**TonB-dependent receptor (ZMO0031), Zymomonas mobilis**

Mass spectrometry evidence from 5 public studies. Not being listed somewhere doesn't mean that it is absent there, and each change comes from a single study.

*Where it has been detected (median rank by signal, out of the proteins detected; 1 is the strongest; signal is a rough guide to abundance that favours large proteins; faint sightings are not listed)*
  cultured cells — rank 1100 of 1600 (2 studies)

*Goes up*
  Zymomonas mobilis ZM4 cells grown in rich medium with glucose; aerobic vs anaerobic growth, rich medium, stationary phase: 2.2× (n=3)
  Zymomonas mobilis ZM4 cultures grown anaerobically; 100% hydrolysate vs minimal medium: 5.1× (n=3)
  Zymomonas mobilis ZM4 cultures grown anaerobically; 0.15 M isobutanol vs untreated minimal medium: 3.6× (n=4)

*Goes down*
  extracellular fraction (culture supernatant) of Zymomonas mobilis ZM4 expressing Caulobacter crescentus glycosyl hydrolase GH3; cellobiose-adapted growth vs glucose growth: quantified only in glucose (n=3)
  extracellular fraction (culture supernatant) of Zymomonas mobilis ZM4 expressing Caulobacter crescentus glycosyl hydrolase GH3; sucrose-adapted growth vs glucose growth: quantified only in glucose (n=3)